Arabidopsis thaliana RABC1 (Ras-related protein RABC1)

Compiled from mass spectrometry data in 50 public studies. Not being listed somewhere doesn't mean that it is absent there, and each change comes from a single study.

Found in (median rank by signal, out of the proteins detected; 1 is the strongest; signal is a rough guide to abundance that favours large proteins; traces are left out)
  leaf trichomes	#68 of 940 (1 study)
  dry seed	#380 of 2800 (1 study)
  seed	#510 of 4400 (2 studies, 230 to 800)
  cell suspension culture	#690 of 4800 (1 study)
  cultured cells	#600 of 3500 (3 studies, 330 to 1700)
  shoot	#980 of 5200 (4 studies, 650 to 2400)
  whole plant	#970 of 4600 (5 studies, 720 to 4400)
  root	#1200 of 5700 (6 studies, 590 to 3500)
  leaf	#920 of 3000 (5 studies, 720 to 2300)
  seedling	#1200 of 4000 (15 studies, middle half 900 to 1600)
  rosette	#1300 of 4600 (2 studies, 1300 to 1400)
  seedling (Arabidopsis thaliana with Actinacidiphila bryophytorum)	#1100 of 2400 (1 study)
  seedling (Arabidopsis thaliana with Actinacidiphila cocklensis)	#1200 of 2400 (1 study)
  leaf epidermis (Arabidopsis thaliana with Fusarium graminearum)	#1500 of 3600 (1 study)
  leaf epidermis	#1600 of 3700 (1 study)
  mature pollen	#2200 of 3700 (1 study)

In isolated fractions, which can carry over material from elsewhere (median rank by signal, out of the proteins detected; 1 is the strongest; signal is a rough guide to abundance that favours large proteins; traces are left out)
  cultured cells, clathrin-coated vesicles	#240 of 3400 (1 study)
  root, plasma membrane	#320 of 4800 (1 study)
  leaf, membranes	#320 of 2600 (1 study)
  seed, monosomes	#780 of 6300 (1 study)
  leaf, thylakoid membranes	#500 of 2000 (1 study)
  cell suspension culture, soluble fraction	#1300 of 6000 (1 study)
  chloroplasts	#1000 of 3700 (1 study)
  seed, polysomes	#1900 of 6400 (1 study)

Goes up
  nitrogen starvation vs control with nitrogen, in atg5 knockout — Arabidopsis thaliana plants — 1.6x (n=4)

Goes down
  96 h white light vs 0 h (etiolated) — whole seedlings of Arabidopsis thaliana Col-0 grown 3 days in the dark — 1.5x (n=3)

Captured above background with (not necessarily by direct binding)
  SWP73A-YFP pull-down vs YFP-only control — anti-GFP pull-downs from three-week-old Arabidopsis thaliana plants — 2.3x (n=6)
  SWP73B-YFP pull-down vs YFP-only control — anti-GFP pull-downs from three-week-old Arabidopsis thaliana plants — 2.2x (n=6)
  SWI3D-YFP pull-down vs YFP-only control — anti-GFP pull-downs from three-week-old Arabidopsis thaliana plants — 3.2x (n=3)

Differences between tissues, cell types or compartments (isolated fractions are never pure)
  purified trichomes vs trichome-depleted leaf — Arabidopsis thaliana — 5.4x higher (n=4)